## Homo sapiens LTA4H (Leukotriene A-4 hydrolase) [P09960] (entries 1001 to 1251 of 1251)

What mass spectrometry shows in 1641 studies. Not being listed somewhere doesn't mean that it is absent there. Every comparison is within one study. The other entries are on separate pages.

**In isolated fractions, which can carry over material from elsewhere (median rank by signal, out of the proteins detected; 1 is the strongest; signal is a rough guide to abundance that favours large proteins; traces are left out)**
HT-29 cells, culture medium; rank 440 of 2200 (1 study)
Jurkat cells, extracellular vesicles; rank 660 of 4600 (1 study)
cerebral cortex, synaptoneurosomes; rank 720 of 5400 (1 study)
neuroblastoma tumoroids, culture medium; rank 350 of 1200 (1 study)
SU-DHL-5 cells, chromatin; rank 580 of 3400 (1 study)
trophectoderm stem cells, nanovesicles; rank 460 of 2100 (1 study)
HCC4018 cells, culture medium; rank 390 of 1500 (1 study)
frontal cortex, aggregate-depleted supernatant; rank 400 of 1500 (1 study)
brain microvascular endothelial cells, extracellular vesicles; rank 400 of 1500 (1 study)
IMR-90 cells, soluble fraction; rank 880 of 7100 (1 study)
HCT116 cells, extracellular vesicles; rank 460 of 1800 (1 study)
P493-6 cells, membranes; rank 560 of 2700 (1 study)
virions (Human betaherpesvirus 5 with Homo sapiens); rank 560 of 2800 (1 study)
Huh7 cells, culture medium; rank 420 of 1400 (1 study)
naive pluripotent stem cells, chromatin; rank 840 of 5600 (1 study)
T128 cells, cell surface; rank 590 of 2800 (1 study)
HEK293T cells, extracellular vesicles; rank 660 of 3400 (2 studies, 650 to 660)
trophectoderm stem cells, extracellular vesicles; rank 570 of 2300 (1 study)
HCT116 cells, membranes; rank 680 of 3100 (2 studies, 570 to 780)
COLO 205 cells, extracellular vesicles; rank 560 of 2100 (1 study)
bone marrow mesenchymal stromal cells, culture medium; rank 540 of 1900 (1 study)
HT-29 cells, extracellular vesicles; rank 600 of 2300 (1 study)
BxPC-3 cells, culture medium; rank 640 of 2600 (1 study)
AMO-1 cells, cell surface; rank 600 of 2200 (1 study)
aorta, whole extract; rank 580 of 2000 (1 study)
stem cells from human exfoliated deciduous teeth, culture medium; rank 600 of 2100 (1 study)
MOLM-14 cells, extracellular vesicles; rank 710 of 2800 (1 study)
kidney organoids, cellular fraction; rank 850 of 4100 (1 study)
vascular smooth muscle cells, extracellular vesicles; rank 840 of 3900 (1 study)
urine, extracellular vesicles; rank 730 of 2800 (2 studies, 690 to 760)
plasma cells, cell surface; rank 830 of 3500 (1 study)
ascites, extracellular vesicles; rank 760 of 2900 (1 study)
ASC52telo cells, extracellular vesicles; rank 860 of 3700 (1 study)
PANC-1 cells, extracellular vesicles; rank 740 of 2500 (1 study)
foreskin fibroblasts, cytoplasm; rank 1100 of 5900 (1 study)
hippocampus, RIPA buffer extract; rank 960 of 4200 (1 study)
HCT116 cells, nucleus; rank 980 of 4100 (2 studies, 600 to 1400)
metastatic melanoma tissue, extracellular vesicles; rank 1200 of 6000 (1 study)
iPSC-derived astrocytes, extracellular vesicles; rank 950 of 3600 (1 study)
amniotic fluid, extracellular vesicles; rank 1000 of 4100 (2 studies, 880 to 1200)
LAPC-4 cells, extracellular vesicles; rank 1300 of 5600 (1 study)
LNCaP cells, extracellular vesicles; rank 1100 of 3800 (1 study)
angular gyrus, Sarkosyl-soluble fraction; rank 1200 of 4000 (1 study)
A549 cells, late endosomes (Homo sapiens with Influenza A virus); rank 2100 of 7200 (1 study)

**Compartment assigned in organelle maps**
cytosol; U2OS cells, Flp-In 293 cells, HEK293 cells, SGBS adipocytes, SGBS preadipocytes, iNeurons, iPSC-CMs, A549 cells

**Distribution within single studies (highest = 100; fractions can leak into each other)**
LCC2 cells 100, SK-BR-3 cells 72, HCC70 cells 63, HCC1937 cells 61, down to BT-549 cells 41
HCC1419 cells 100, T47D cells 83, HCC38 cells 73, HCC1143 cells 69, down to CAL-51 cells 43
induced pluripotent stem cells 100, neural progenitor cells 11, cortical neurons 4
Kupffer cells 100, hepatocytes 22, liver sinusoidal endothelial cells 15, hepatic stellate cells 15
ACHN cells 100, Caki-1 cells 42, Caki-2 cells 39, ECRF24 cells 34, down to A-498 cells 24
ME-1 cells 100, OCI-AML3 cells 83, OCI-AML2 cells 74, ML-2 cells 70, down to HL-60 cells 12
G-361 cells 100, A375 cells 71, SK-MEL-3 cells 53, SH-4 cells 34, down to SK-MEL-1 cells 20
lung alveoli 100, mature scar 60, fibroblastic foci 48
PLC/PRF/5 cells 100, HLF cells 49, SNU-182 cells 47, HuH-1 cells 45, down to Huh7 cells 20
LPS141 cells 100, A431 cells 26, NCI-H2030 cells 24, SK-MEL-2 cells 19, down to K562 cells 7
HPAC cells 100, Panc 10.05 cells 91, AsPC-1 cells 75, MIA PaCa-2 cells 59, down to PANC-1 cells 42
A549 cells 100, HEK293 cells 91, RKO cells 70, GAMG cells 66, down to K562 cells 26
PLC/PRF/5 cells 100, HLF cells 49, SNU-182 cells 47, HuH-1 cells 46, down to Huh7 cells 21
NCI-H23 cells culture medium 100, NCI-H1437 cells culture medium 87, NCI-H1975 cells culture medium 47
GIN28 cells membranes 100, astrocytes membranes 81, GIN8 cells membranes 76, GIN31 cells membranes 49
PANC-1 and stellate cell co-culture 100, PANC-1 cells 100, pancreatic stellate cells 16
red blood cells 100, reticulocytes 44, bone marrow reticulocytes 35
gastric tumor tissue immune cells 100, gastric tumor stroma 54, gastric tumor tissue 41
fractions of neural stem cells: cytosol 100, whole 100, nucleus 23
MOLM-16 cells 100, NOMO-1 cells 83, K562 cells 45
MCF10A cells 100, MDA-MB-231 cells 60, BT-549 cells 13

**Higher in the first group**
PeS-9 (4 µM, 48 h) vs DMSO vehicle — human 22Rv1 prostate cancer cells — 1.8x (n=3)
actinomycin D + nutlin-3a vs untreated — human A549 lung carcinoma cells (lysate) — 2x (n=3)
24 h after induction vs uninduced, both DMSO vehicle — chromatin fraction of human BLaER1 cells — 2x (n=3)
ML-792 (SUMOi) vs DMSO, 24 h after induction — chromatin fraction of human BLaER1 cells — 1.7x (n=3)
activated platelet-rich plasma vs platelet-poor plasma — blood plasma fractions of elderly patients after depletion of abundant proteins — 2.3x (n=32)
7 days storage vs immediate processing, citrate tube — large extracellular vesicles isolated from blood plasma of healthy adults — 51x (n=3)
COVID-19 patients vs healthy controls — high-abundance-protein-depleted serum from adult humans — 1.4x (n=7)
end of surgery vs before surgery — serum of patients undergoing elective major surgery — 1.6x (n=20)
first postoperative day vs before surgery — serum of patients undergoing elective major surgery — 2.3x (n=20)
c9+FTLD-TDP vs healthy control — brain tissue from human donors — 1.6x (n=10)
100 µM paraquat (24 h) vs untreated — primary human brain microvascular endothelial cells expanded in culture — 1.7x (n=3)
SARS-CoV-2 infection (24 h) vs mock — human Calu-3 cells — 2.3x (n=3)
0.1% blood spike-in vs no blood — cerebrospinal fluid from human donors — 2.7x (n=4)
1% blood spike-in vs no blood — cerebrospinal fluid from human donors — 48x (n=4)
subarachnoid hemorrhage vs control — cerebrospinal fluid from human patients — 1.5x (n=4)
conversion into adipocyte-like cells vs non-converted fibroblasts — normal human dermal fibroblasts cultured in vitro — 3.2x (n=6)
active eosinophilic esophagitis vs controls without active disease — esophageal biopsies from people — 1.6x (n=15)
eosinophilic esophagitis vs healthy control — esophageal epithelial biopsies from adults — 1.6x (n=10)
5 µM FRB56 vs untreated — patient-derived GNS166 glioma stem cells cultured as adherent neural stem cell cultures — 1.6x (n=4)
TSPAN2 overexpression vs CD63 overexpression — extracellular vesicles from human HEK-293T cells — 2.4x (n=3)
MG132 vs DMSO in cysteine-free medium — human HEK293T cells — 2.2x (n=4)
HNF4A DNA-binding domain deletion vs wild type, at day 9 — hepatic progenitor cells (day 9 of differentiation) derived from human embryonic stem cells — 1.8x (n=4)
HNF4A DNA-binding domain deletion vs wild type, at day 16 — immature hepatocytes (day 16 of differentiation) derived from human embryonic stem cells — 1.9x (n=4)
sodium butyrate (0.5 mM, 5 days) vs undifferentiated — human HL-60 clone 15 cells — 1.8x (n=4)
sodium butyrate plus IL-5 (5 days) vs undifferentiated — human HL-60 clone 15 cells — 1.6x (n=4)
ionizing radiation-induced senescence vs proliferating cells — human hTERT RPE-1 retinal pigment epithelial cells — 1.5x (n=4)
day 7 vs day 0 of differentiation — human imBMEP-A immortalized bone marrow erythroid progenitor cells — 1.7x (n=8)
serum starvation (0.01% FBS, 1 day) vs complete medium — proliferative early-passage human IMR90 lung fibroblasts — 1.5x (n=3)
day 1 vs day 0 of neuronal differentiation — H9 human embryonic stem cells differentiating into induced neurons by NGN2 induction — 1.4x (n=2)
day 2 vs day 0 of neuronal differentiation — H9 human embryonic stem cells differentiating into induced neurons by NGN2 induction — 1.7x (n=2)
day 4 vs day 0 of neuronal differentiation — H9 human embryonic stem cells differentiating into induced neurons by NGN2 induction — 1.6x (n=2)
M1 macrophages vs monocytes — monocyte-derived myeloid cells from healthy human blood donors vs monocytes from healthy human blood donors — 2.2x (n=3)
M2 macrophages vs monocytes — monocyte-derived myeloid cells from healthy human blood donors vs monocytes from healthy human blood donors — 1.9x (n=3)
co-culture with neural progenitor cells vs spheroids alone — human MCF-7 breast cancer cells FACS-sorted from 3D spheroids — 1.4x (n=4)
palbociclib (7 days) vs DMSO — serum-free culture medium of human MDA-MB-231 breast cancer cells — 1.4x (n=3)
CAF-induced MDSC vs immature dendritic cells — monocyte-derived myeloid cells from healthy human blood donors — 4.6x (n=3)
PAR2 agonist AC 264613 (100 µM, 3 h) vs untreated — neutrophil extracellular traps released by human blood neutrophils — 7.3x (n=3)
5 uM brequinar (7 days) vs DMSO — human PaTu-8902 pancreatic cancer cells — 1.6x (n=3)
long-term zinc treatment vs untreated — human PC-3 prostate cancer cells — 1.5x (n=3)
erythrocytes vs circulating reticulocytes — human erythrocytes isolated from peripheral blood vs human circulating reticulocytes isolated from peripheral blood — 2.3x (n=4)
day 18 vs day 0 of neuronal induction, 2D culture — human ReNcell neural stem cells differentiated into neurons — 1.4x (n=2)
skin incision vs contralateral non-incised skin — skin biopsies of human volunteers — 1.5x (n=21)
2 days after wounding vs 1 day after wounding — full-thickness skin biopsies from leg wounds of healthy older adults — 1.6x (n=14)
7 days after wounding vs 1 day after wounding — full-thickness skin biopsies from leg wounds of healthy older adults — 1.5x (n=14)
periprosthetic joint infection vs non-infectious arthroplasty failure — sonicate fluid from arthroplasty components removed at revision surgery from people — 1.8x (n=24)
MZ1-resistant vs parental — human SUM159 breast cancer cells — 1.9x (n=4)
postoperative leakage vs no leakage, day 3 after surgery — postoperative abdominal drain fluid from patients after pancreatic surgery — 2x (n=14)
TNF plus cycloheximide (24 h) vs before treatment — culture supernatant of human THP-1 cells — 4.3x (n=4)
PMA-differentiated M0 macrophages vs undifferentiated THP-1 monocytes — PMA-differentiated human THP-1 macrophages vs human THP-1 cells — 2.4x (n=3)
CKD stage 3 vs healthy controls — urine of adult people — 4.3x (n=6)
reconditioning with whole blood vs decellularized — tissue-engineered human veins — 2.3x (n=15)
TA shRNA knockdown vs wild type (10 days) — human WaGa Merkel cell carcinoma cells — 1.5x (n=3)
etoposide-resistant WERI-ETOR vs parental WERI-RB1 — human WERI-RB1 retinoblastoma cells — 1.7x (n=5)

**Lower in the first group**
22Rv1 prostate cancer cells vs benign RWPE-1 cells, both in MEM — human 22Rv1 prostate cancer cells vs human RWPE-1 benign prostate epithelial cells — 1.8x (n=3)
about 31-33 weeks vs about 26 weeks of gestation — albumin-depleted amniotic fluid from pregnant women — 1.5x (n=7)
term vs second trimester gestation — extracellular vesicles isolated from human amniotic fluid — 2.5x (n=6)
EBV infection (2 days) vs uninfected — primary B cells isolated from human peripheral blood and cultured — 1.7x (n=3)
EBV infection (4 days) vs uninfected — primary B cells isolated from human peripheral blood and cultured — 3.5x (n=3)
EBV infection (7 days) vs uninfected — primary B cells isolated from human peripheral blood and cultured — 4.6x (n=3)
EBV infection (14 days) vs uninfected — primary B cells isolated from human peripheral blood and cultured — 5.8x (n=3)
EBV infection (28 days) vs uninfected — primary B cells isolated from human peripheral blood and cultured — 7.1x (n=3)
ARDS vs healthy control — sorted CD14++CD16- classical blood monocytes of adults — 2.1x (n=4)
4 months after COVID-19 vs acute phase — serum from human adults depleted of abundant proteins — 2.1x (n=16)
BT-549 triple-negative breast cancer cells vs non-tumorigenic MCF-10A cells — human BT-549 breast cancer cells vs human MCF-10A breast epithelial cells — 7.4x (n=9)
96 h after BCR stimulation vs before stimulation — primary chronic lymphocytic leukemia B cells from peripheral blood of patients, cultured ex vivo — 2.4x (n=6)
neurons vs neural progenitor cells — cortical neurons differentiated from human induced pluripotent stem cells vs neural progenitor cells differentiated from human induced pluripotent stem cells — 2.9x (n=6)
cortical organoids (IDMA medium) vs undifferentiated iPSCs — 10-week cortical organoids differentiated from human induced pluripotent stem cells vs human induced pluripotent stem cells (UCLiOO017-A-1 line) — 2.4x (n=3)
cortical organoids (BrainPhys medium) vs undifferentiated iPSCs — 10-week cortical organoids differentiated from human induced pluripotent stem cells vs human induced pluripotent stem cells (UCLiOO017-A-1 line) — 2.8x (n=3)
NAA35 knockout vs wild type — human HAP1 cells — 2.8x (n=4)
NAA38 knockout vs wild type — human HAP1 cells — 2.8x (n=4)
cPDS vs untreated — human HEK293T cells — 1.6x (n=5)
MG132 (from 2 h after infection) vs no MG132, in vaccinia virus infection at 12 h — human HFFF-TERT fibroblasts — 1.5x (n=3)
MERS-CoV infection (24 h) vs mock — human Huh7 hepatoma cells — 1.3x (n=3)
PHLDA1 silencing vs control shRNA — human IMR-32 neuroblastoma cells stably transduced with shRNA lentivirus — 1.6x (n=5)
induced hepatocytes vs iPSCs, both control — induced hepatocytes differentiated from human iPSCs in culture vs human induced pluripotent stem cells — 1.8x (n=5)
Ngn2-induced neurons (18 days) vs hiPSCs — human hiPSC-derived Ngn2-induced neurons vs human hiPSCs — 3.3x (n=2)
day 12 vs day 0 of neuronal differentiation — H9 human embryonic stem cells differentiating into induced neurons by NGN2 induction — 1.3x (n=2)
9 days of differentiation vs undifferentiated iPSCs — human iPSC-derived NGN2-induced glial-free excitatory neurons (igNeurons) differentiated from iPSCs — 2.2x (n=3)
day 40 neurons vs undifferentiated iPSCs — human iPSC-derived NGN2-induced glial-free excitatory neurons (igNeurons) differentiated from iPSCs — 5.3x (n=3)
day 14 of neuronal induction vs undifferentiated iPSCs — human iPSC-derived cells carrying doxycycline-inducible NGN2, cultured feeder-free — 2.3x (n=3)
day 7 of neuronal differentiation vs undifferentiated iPSCs — human KOLF2.1J iPSCs differentiated into neurons in culture — 1.7x (n=5)
day 10 of neuronal differentiation vs undifferentiated iPSCs — human KOLF2.1J iPSCs differentiated into neurons in culture — 1.7x (n=5)
day 14 of neuronal differentiation vs undifferentiated iPSCs — human KOLF2.1J iPSCs differentiated into neurons in culture — 2.1x (n=5)
day 21 of neuronal differentiation vs undifferentiated iPSCs — human KOLF2.1J iPSCs differentiated into neurons in culture — 2.8x (n=5)
day 28 of neuronal differentiation vs undifferentiated iPSCs — human KOLF2.1J iPSCs differentiated into neurons in culture — 3.1x (n=5)
day 5 vs day 0 of doxycycline-induced NGN3 differentiation — human NGN3-inducible iPSC-derived neurons (NGN3m line) differentiated in culture — 3.2x (n=3)
day 5 vs day 3 of doxycycline-induced NGN3 differentiation — human NGN3-inducible iPSC-derived neurons (NGN3m line) differentiated in culture — 2.6x (n=3)
day 4 of differentiation vs day 0 iPSCs — human Ff-I01 iPSCs differentiated into hepatocyte-like cells in 2D culture — 1.4x (n=2)
day 7 of differentiation vs day 0 iPSCs — human Ff-I01 iPSCs differentiated into hepatocyte-like cells in 2D culture — 3.1x (n=3)
day 9 of differentiation vs day 0 iPSCs — human Ff-I01 iPSCs differentiated into hepatocyte-like cells in 2D culture — 2.6x (n=3)
day 11 of differentiation vs day 0 iPSCs — human Ff-I01 iPSCs differentiated into hepatocyte-like cells in 2D culture — 4.1x (n=3); this study has 3 more such comparisons
LNCaP prostate cancer cells vs benign RWPE-1 cells, both in MEM — human LNCaP prostate cancer cells vs human RWPE-1 benign prostate epithelial cells — 2.9x (n=3)
day 15 of differentiation vs day 0, wild type — human LUHMES cells differentiated towards neurons in culture — 2.6x (n=3)
lung adenocarcinoma vs matched adjacent normal lung — surgically resected lung tissue from lung adenocarcinoma patients — 2.2x (n=22)
lung tumor vs normal tumor-adjacent tissue — lung tissue of non-small cell lung cancer patients — 1.6x (n=25)
squamous cell carcinoma vs adenocarcinoma — early-stage non-small cell lung cancer tumours — 1.4x (n=32)
large cell neuroendocrine carcinoma vs adenocarcinoma — early-stage non-small cell lung cancer tumours — 1.5x (n=10)
squamous cell carcinoma vs adenocarcinoma — primary non-small cell lung tumours from patients — 1.7x (n=24)
classical Hodgkin lymphoma cells vs small lymphocytic lymphoma cells — laser-microdissected cells from FFPE lymph node tissue of a patient with composite lymphoma — 2.6x (n=4, technical repeats)
TGF-β1 (10 days) vs untreated — human MCF10A cells — 1.5x (n=2)
long-term estrogen-deprived (LTED) vs parental, both serum-starved and unstimulated — human MCF7 breast cancer cells — 1.7x (n=3)
long-term estrogen-deprived (LTED) cells in their own estrogen-free medium vs parental cells in normal medium — human MCF7 breast cancer cells — 1.7x (n=3)
long-term estrogen deprivation vs parental regular medium — human MCF7 breast cancer cells — 1.7x (n=3)
MDA-MB-231 triple-negative breast cancer cells vs non-tumorigenic MCF-10A cells — human MDA-MB-231 breast cancer cells vs human MCF-10A breast epithelial cells — 1.7x (n=9)
differentiation time point 10 vs time point 1 — human iPSC-derived patterned motor neurons — 2.1x (n=2)
neural progenitor cells vs pluripotent stem cells — neural progenitor cells differentiated from human induced pluripotent stem cells vs human induced pluripotent stem cells — 7.9x (n=6)
day 21 neural stem cells vs day 0 iPSCs — 3D neural stem cell spheroids derived from human SBAD2 iPSCs by neural induction vs human SBAD2 induced pluripotent stem cells — 1.6x (n=5)
neutrophils from G-CSF-treated donors vs healthy donors — cytosol of neutrophils from human blood — 1.9x (n=3)
differentiated vs undifferentiated, wild type — human SH-SY5Y neuroblastoma cells — 1.8x (n=3)
ST8Sia2 siRNA silencing vs transfection reagent alone, both infected with T. cruzi — human SH-SY5Y neuroblastoma cells infected with Trypanosoma cruzi — quantified only in control (n=3)
retinoic acid in 10% FBS for 6 days vs undifferentiated — human SH-SY5Y neuroblastoma cells — 1.6x (n=3)
oxaliplatin vs untreated, both with scramble siRNA — human SW620 colorectal cancer cells — 3.1x (n=3)
oxaliplatin vs untreated, both with OGT knockdown — human SW620 colorectal cancer cells — 2.5x (n=3)

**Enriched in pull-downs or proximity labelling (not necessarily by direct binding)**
FLAG-AK2 pull-down vs empty vector pull-down, both SDA crosslinked in cells — anti-FLAG pull-downs from human 293 cells transfected with FLAG-AK2 vs anti-FLAG pull-downs from human 293 cells transfected with empty vector — 2.7x (n=3)
nanoparticle set B enrichment vs no nanoparticles — human cerebrospinal fluid peptides in the flow-through of mixed-mode anion exchange glycopeptide enrichment — 4.9x (n=2)
anti-RBPMS pull-down vs IgG control — immunoprecipitates from human embryonic stem cells — quantified only in RBPMS IP (n=3)
EdU-biotin nascent DNA pull-down vs no biotin-azide control — nascent DNA iPOND pull-downs from human HCT116 cells — 2.5x (n=3)
PP1alpha pull-down vs GFP alone — Strep-Tactin pull-downs from human HEK293 Flp-In T-REx cells stably expressing Strep-HA tagged bait proteins — 2.4x (n=3)
AGT-Mi-expressing cells vs untransfected cells, anti-AGT pull-down — anti-AGT immunoprecipitates from human HEK293 cells — 4.5x (n=3)
TurboID-UPF3B wild type vs TurboID control — proximity-labelled proteins in human Flp-In T-REx 293 UPF3B knockout cells — quantified only in UPF3B wild type (n=3)
10 µM P2:9 probe vs DMSO without probe — streptavidin pull-downs of probe-labeled proteins from HEK293 cell lysate — 2.3x (n=4, technical repeats)
alkyne probe ABP816 pull-down vs DMSO — streptavidin pull-downs of probe-labelled HEK293 cell lysate — quantified only in Probe ABP816 (n=3)
hydroxylamine-treated (S-palmitoylated protein enrichment) vs no hydroxylamine control — acyl-biotin exchange streptavidin pull-downs from human HEK293 cells — 4.8x (n=4)
CQ83 probe vs no probe — streptavidin pull-downs from lysates of human HEK293T cells — 7.2x (n=2, technical repeats)
full-length MAVS-FLAG pull-down vs eDHFR-FLAG control — anti-FLAG pull-downs from human HEK293T cells — 4.5x (n=3)
AIFM1-HA pull-down vs mock — anti-HA pull-downs from human HEK293T AIFM1 knockout cells — quantified only in AIFM1-HA (n=4)
FICD-FLAG pull-down vs untagged FICD control — anti-FLAG pull-downs from human HEK293T cells co-expressing FICD and PLD3 — 2.2x (n=3)
PRICKLE2 miniTurboID vs miniTurboID alone — streptavidin pull-downs of biotinylated proteins from human HEK293 T-REx cells expressing miniTurboID-V5 — 4.9x (n=5)
PRICKLE3 miniTurboID vs miniTurboID alone — streptavidin pull-downs of biotinylated proteins from human HEK293 T-REx cells expressing miniTurboID-V5 — 3.9x (n=5)
TRIM24 pull-down vs IgG — RIME pull-downs from human MCF-7 cells — 2.2x (n=4)
endocytosed biotinylated capture vs control capture, hypoxia — streptavidin pull-downs from patient-derived glioblastoma culture U3047MG — quantified only in Endocytosed hypoxia (n=3)
surface-biotinylated capture vs control capture, hypoxia — streptavidin pull-downs from patient-derived glioblastoma culture U3017MG — quantified only in Surface hypoxia (n=3)
endocytosed biotinylated capture vs control capture, hypoxia — streptavidin pull-downs from patient-derived glioblastoma culture U3017MG — quantified only in Endocytosed hypoxia (n=3)
OB-b3 probe (1 µM) vs null probe (20 µM) — biotin-azide Neutravidin pull-downs of photo-crosslinked probe-labelled proteins from human SJSA-1 cells — 3.2x (n=4)
OB-b3 probe vs parent compound OB-b alone — streptavidin-type (NeutrAvidin) enrichment of probe-labelled proteins from human SJSA-1 cells — 3.8x (n=4)
SUMO2/3 pull-down vs IgG control pull-down, vehicle-treated — RIME chromatin pull-downs from human VCaP cells — 21x (n=3)
AR pull-down vs normal rabbit serum control pull-down, both with DHT for 2 h — RIME chromatin pull-downs from human VCaP cells — quantified only in AR DMSO DHT (n=3)

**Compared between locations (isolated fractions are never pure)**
density fraction 4 (endo-lysosomal-enriched EVs) vs fraction 1 (plasma membrane-enriched EVs) — extracellular vesicles isolated by density gradient from postmortem brain tissue of individuals with Alzheimer's disease — 1.8x lower (n=8)
density fraction 8 vs fraction 1 — extracellular vesicles isolated by density gradient from postmortem brain tissue of individuals with Alzheimer's disease — 2.4x lower (n=5)
immune-enriched vs tumor-enriched cellular neighborhood — archival FFPE triple-negative breast cancer tissue, laser-microdissected cellular neighborhoods — 2.1x higher (n=4)
nucleus vs cytosol, resting cells — Homo sapiens CD4+ T cells — 5x lower (n=3)
membrane/organelle fraction vs cytosol, resting cells — Homo sapiens CD4+ T cells — 3.9x lower (n=3)
CD8+ T cells vs B cells — Homo sapiens — 4.2x lower (n=4)
isolated cerebral vessels vs bulk cortical tissue — cortical brain tissue of healthy adult humans — 3.5x lower (n=4)
cortical plate vs ventricular zone — microdissected layers of human developing neocortex — 2x lower (n=4, technical repeats)
nucleus vs cytoplasm in mock-infected cells — Homo sapiens cultured cells — 9.6x lower (n=4)
cultured fibroblasts vs cultured keratinocytes — Homo sapiens — 6x lower (n=5)
exomeres vs extracellular vesicle pellet, 2D culture — conditioned medium of human DiFi colorectal cancer cells — quantified only in Exomere 2D (n=3)
supermeres vs extracellular vesicle pellet, 2D culture — conditioned medium of human DiFi colorectal cancer cells — quantified only in Supermere 2D (n=3)
supermeres vs extracellular vesicle pellet, 3D culture — conditioned medium of human DiFi colorectal cancer cells — 2.2x higher (n=3)
embryonic stem cells vs foreskin fibroblasts — Homo sapiens — 1.9x higher (n=3)
FOXJ1-positive vs FOXJ1-negative epithelium — laser-microdissected epithelial cells from human fallopian tube lesions and high-grade serous carcinoma — 2x lower (n=25)
fibroblasts vs embryonic stem cells — Homo sapiens — 4.1x lower (n=3)
fibroblastic focus vs adjacent alveoli — Homo sapiens — 2.1x lower (n=6)
fibroblastic foci vs IPF alveoli — laser-capture microdissected formalin-fixed lung tissue from humans — 1.6x lower (n=12)
foreskin fibroblasts vs H9 embryonic stem cells — Homo sapiens — 1.4x lower (n=3)
HCT116 vs HCT15 cells, both with BSA vehicle — Homo sapiens — 2.1x higher (n=6)
nuclear fraction vs cytoplasmic fraction — Homo sapiens HEK293F cells — 8.3x lower (n=4)
microsomes vs cell lysate — human HEK293T cells expressing cleavable epitope-tagged REEP5 — 1.4x lower (n=3)
microsomes vs cell lysate — human HEK293T cells expressing cleavable epitope-tagged SEC61b — 1.5x lower (n=3)
HepG2 cells vs PH5CH hepatocytes — Homo sapiens — 1.6x higher (n=3)
HLE cells vs PH5CH hepatocytes — Homo sapiens — 2x higher (n=3)
Huh-7 Lunet hepatoma cells vs HEK293 cells — Homo sapiens — 3.4x lower (n=4)
hiPS cells vs HEK293 cells, both carrying inducible KRAB-dCas9 — Homo sapiens — 1.6x lower (n=3)
low-density vs normal-density neutrophils, both from G-CSF-treated donors — Homo sapiens — 2.7x lower (n=6)
MCF-7 vs HEK293 cells — Homo sapiens — 1.7x lower (n=3)
MoVes vs small EVs — extracellular vesicles from human MDA-MB-231 breast cancer cells — 1.7x higher (n=3)
monocytes vs CD8+ T cells — Homo sapiens — 3.3x higher (n=4)
nucleus vs whole cell input — human neural stem cells — 3.6x lower (n=4)
nucleus vs cytosol — human neural stem cells — 3.9x lower (n=4)
stroma vs tumor epithelium — Homo sapiens — 1.5x higher (n=15)
PC3 vs 22RV1 cells, both vehicle controls in full medium — Homo sapiens — 2.5x higher (n=2)
RKO cells vs iPSCs — Homo sapiens — 1.4x higher (n=3)
small extracellular vesicles vs cell lysate — human SW620 colorectal cancer cells — 1.8x lower (n=3)
synovial fluid vs blood plasma — Homo sapiens — 3x higher (n=9)
visceral vs subcutaneous adipose tissue — Homo sapiens — 1.6x higher (n=32)

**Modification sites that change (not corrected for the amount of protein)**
K191 acetylation (P09960): HDAC3 knockout with catalytically inactive HDAC3 vs wild type — human HAP1 cells — 2x lower (n=3)
K20 acetylation (P09960): HDAC3 knockout with catalytically inactive HDAC3 vs wild type — human HAP1 cells — 1.9x lower (n=3)
K337 acetylation (P09960): HDAC3 knockout with catalytically inactive HDAC3 vs wild type — human HAP1 cells — 2.3x lower (n=3)
K414 acetylation (P09960): MS-275 (3 µM, 24 h) vs untreated — human HAP1 cells — 1.3x higher (n=3)
K414 acetylation (P09960): HDAC3 knockout with catalytically inactive HDAC3 vs wild type — human HAP1 cells — 1.9x lower (n=3)
K519 acetylation (P09960): HDAC3 knockout with catalytically inactive HDAC3 vs wild type — human HAP1 cells — 1.6x lower (n=3)
K573 acetylation (P09960): MS-275 (3 µM, 24 h) vs untreated — human HAP1 cells — 1.3x higher (n=3)
K573 acetylation (P09960): HDAC3 knockout with catalytically inactive HDAC3 vs wild type — human HAP1 cells — 2x lower (n=3)
K580 acetylation (P09960): HDAC3 knockout with catalytically inactive HDAC3 vs wild type — human HAP1 cells — 1.5x lower (n=3)